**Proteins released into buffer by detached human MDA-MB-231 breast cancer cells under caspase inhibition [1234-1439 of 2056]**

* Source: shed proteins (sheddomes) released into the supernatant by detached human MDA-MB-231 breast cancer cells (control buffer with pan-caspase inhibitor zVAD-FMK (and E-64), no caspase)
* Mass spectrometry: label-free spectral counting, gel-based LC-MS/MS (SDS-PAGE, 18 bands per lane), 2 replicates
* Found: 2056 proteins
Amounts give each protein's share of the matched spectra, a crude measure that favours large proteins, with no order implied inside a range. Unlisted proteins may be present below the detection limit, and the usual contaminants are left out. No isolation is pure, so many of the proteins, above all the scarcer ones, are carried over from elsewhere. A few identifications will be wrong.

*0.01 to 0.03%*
symbol	annotated_in
ABI1	cytoplasm and nucleus
ABRACL	
ACP1	cytoplasm
ACY1	cytoplasm
ADGRE5	cell membrane and secreted
ADPRS	nucleus and cytoplasm
AHCYL1/AHCYL2	endoplasmic reticulum and cytoplasm
AHNAK2	nucleus
AK2	mitochondrion
AK6	cytoplasm and nucleus
ALYREF	nucleus and cytoplasm
AMPD2	
ANK2	cytoplasm and cytoskeleton
ANKRD28	nucleus and nucleoplasm
ARL2	mitochondrion and cytoplasm
ARPC5	cytoplasm and cytoskeleton
ATP6V1E1	apical cell membrane and cytoplasmic vesicle
ATP6V1F	cytoplasmic vesicle and secretory vesicle
BRD4	nucleus and chromosome
BROX	nucleus
CASK	nucleus and cytoplasm
CASP3	cytoplasm
CDC73	nucleus
CDK5	cytoplasm and nucleus
CHLSN	secreted
CHTF8	nucleus
CIAO1	cytoplasm
CIAO2B	nucleus and cytoplasm
CIP2A	cytoplasm and chromosome
CKS1B	
CMBL	cytoplasm and cytosol
COG8	Golgi
COMMD1	nucleus and cytoplasm
COMMD3	cytoplasm and nucleus
COPS8	cytoplasm and nucleus
CPPED1	cytoplasm
CRLF3	cytoplasm
CSRP2	nucleus
CSTF1	nucleus
CTSB	lysosome and melanosome
DAG1	secreted and extracellular space
DBI	endoplasmic reticulum and Golgi
DCK	nucleus
DCTN4	cytoplasm and cytoskeleton
DDX19A	cytoplasm and nucleus
DENND10/DENND10P1	late endosome
DENR	cytoplasm
DHX30	cytoplasm and mitochondrion
DIAPH2	cytoplasm and cytosol
DIS3L2	cytoplasm and p-body
DNAJB1	cytoplasm and nucleus
DNPEP	cytoplasm
DRG2	nucleus and cytoplasm
DTYMK	
DUSP12	nucleus and cytoplasm
DUSP23	cytoplasm and cytosol
DYNLT1	Golgi and cytoplasm
EFL1	
EIF2AK2	cytoplasm and nucleus
ELAVL1	cytoplasm and nucleus
ELOC	nucleus
EMG1	nucleus and nucleolus
EML2	cytoplasm and cytoskeleton
EPS15	cytoplasm and cell membrane
EXOC4	midbody and midbody ring
EXOC5	cytoplasm and midbody
EXOSC7	nucleus and nucleolus
EXOSC9	cytoplasm and nucleus
F3	membrane and secreted
FAM50A	nucleus
FTO	nucleus and cytoplasm
GATD1	secreted and early endosome
GCLM	
GMPPB	cytoplasm
GMPR	
GNA11	cell membrane and cytoplasm
GNPDA2	cytoplasm
GOLPH3	Golgi and mitochondrion
GPS1	cytoplasm and nucleus
GRB2	nucleus and cytoplasm
GTF2I	cytoplasm and nucleus
GUK1	photoreceptor inner segment and cytoplasm
H2AC14/H2AC12/H2AJ/…	nucleus and chromosome
HEATR3	
HEATR5B	cytoplasm and perinuclear region
HNRNPH3	nucleus
HNRNPR	nucleus and microsome
HPCAL1/HPCA	membrane
HSPD1	mitochondrion
IAH1	
ICAM2	membrane and cell projection
IGBP1	cytoplasm
IGF2BP3	nucleus and cytoplasm
IPO8	cytoplasm and nucleus
ITCH	cell membrane and cytoplasm
JPT1	nucleus and cytoplasm
KPNA6	
LIN7C	cell membrane and basolateral cell membrane
LRRC40	
LSM8	nucleus
LYAR	nucleus and nucleolus
MAP1LC3B/MAP1LC3B2	cytoplasmic vesicle and autophagosome membrane
MORF4L1	nucleus
MSLN	cell membrane and Golgi
MVB12A	cytoplasm and nucleus
MVD	cytoplasm
MYO1C	cytoplasm and nucleus
NECAP2	cytoplasmic vesicle and clathrin-coated vesicle membrane
NELFB	nucleus
NNMT	cytoplasm
NOP16	nucleus and nucleolus
NQO2	cytoplasm
NT5DC1	
NTPCR	
NXN	cytoplasm and cytosol
OCRL	cytoplasmic vesicle and phagosome membrane
OGFOD1	cytoplasm and nucleus
PARP4	cytoplasm and nucleus
PAXX	nucleus and chromosome
PDCD5	
PDIA4	endoplasmic reticulum and melanosome
PM20D2	
POLD1	nucleus
POLR2E	nucleus and nucleolus
PPA2	mitochondrion
PPIB	virion and endoplasmic reticulum
PPID	cytoplasm and nucleus
PPIH	nucleus and cytoplasm
PPP1R7	nucleus
PPP3R1	cytoplasm and cytosol
PRKCI	cytoplasm and membrane
PRKCSH	endoplasmic reticulum
PSAP	lysosome and secreted
PSPH	cytoplasm and cytosol
PTGR2	cytoplasm
PTK2	cell junction and focal adhesion
PTPN12	cytoplasm and cell junction
PXN	cytoplasm and cytoskeleton
PYCARD	cytoplasm and inflammasome
QNG1	
RAB18	endoplasmic reticulum and Golgi
RAB5B	cell membrane and early endosome membrane
RAB6A	Golgi and cytoplasmic vesicle
RABGAP1	cytoplasm and cytosol
RAD50	nucleus and chromosome
RALY	nucleus
RANBP3	cytoplasm and nucleus
RBM12	nucleus
RELA	nucleus and cytoplasm
RELCH	recycling endosome and Golgi
RFK	cytoplasm
RGS10	cytoplasm and cytosol
RPE	
RPL22	cytoplasm
RPL27A	cytoplasm
RPL28	cytoplasm
RPL32	cytoplasm
RPLP2	
RPS15	cytoplasm
RPS23	cytoplasm and cytosol
RPS25	cytoplasm
RRAS2	cell membrane and Golgi
RTCA	nucleus and nucleoplasm
RTCB	nucleus and cytoplasm
S100A3	cytoplasm
SAFB	nucleus
SCYL1	cytoplasm and cytoskeleton
SDC1	membrane and secreted
SDSL	
SELENBP1	nucleus and cytoplasm
SFPQ	nucleus and cytoplasm
SGTA	cytoplasm and nucleus
SNAPIN	membrane and cytoplasm
SNRNP40	nucleus
SNRPA1	nucleus
SNX1	endosome membrane and Golgi
SRP14	cytoplasm
SRRT	nucleus and nucleoplasm
STK38	nucleus and cytoplasm
SUGT1	cytoplasm and nucleus
TACC3	cytoplasm and cytoskeleton
TBCC	cytoplasm
TBPL1	cytoplasm and nucleus
TMEM263	membrane
TNKS1BP1	nucleus and cytoplasm
TOLLIP	cytoplasm and endosome
TPX2	nucleus and cytoplasm
TRAPPC2B/TRAPPC2	nucleus and cytoplasm
TRAPPC3	Golgi and endoplasmic reticulum
TRAPPC8	Golgi
TRMT112	nucleus and nucleoplasm
TRMT6	nucleus
TRMT61A	nucleus
TTC9C	
TUBB2A	cytoplasm and cytoskeleton
UBE2H	
UBXN7	nucleus
UFD1	nucleus and cytoplasm
USP19	endoplasmic reticulum
UTP25	nucleus and nucleolus
WAPL	nucleus and chromosome
WASF2	cytoplasm and cytoskeleton
WDHD1	nucleus and nucleoplasm
XRN2	nucleus and nucleolus
ZNRD2	cytoplasm
ZWILCH	chromosome and centromere